# MAGEB4, Melanoma-associated antigen B4 in Homo sapiens

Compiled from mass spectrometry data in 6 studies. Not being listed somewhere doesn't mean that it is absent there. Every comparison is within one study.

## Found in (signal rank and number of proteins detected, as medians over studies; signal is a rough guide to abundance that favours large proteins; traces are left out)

SK-MEL-147 cells	no. 3200 of 8000 (1 study)
NCI-H2030 cells	no. 3200 of 7900 (1 study)
U2OS cells	no. 3500 of 8700 (2 studies, 2000 to 4900)
1321N1 cells	no. 5400 of 11000 (1 study)
K562 cells	no. 5100 of 7500 (1 study)

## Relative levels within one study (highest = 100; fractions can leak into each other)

SK-MEL-147 cells 100, NCI-H2030 cells 98, K562 cells 28

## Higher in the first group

hypospermatogenesis vs obstructive azoospermia with normal spermatogenesis — formalin-fixed paraffin-embedded testis biopsies from men with azoospermia — 2.6x (n=9)
Sertoli cell only syndrome vs obstructive azoospermia with normal spermatogenesis — formalin-fixed paraffin-embedded testis biopsies from men with azoospermia — 3.4x (n=9)

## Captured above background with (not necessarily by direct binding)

GFP-VPS4a pull-down vs GFP control pull-down — anti-GFP pull-downs from human U2OS cells — quantified only in VPS4a bait (n=3)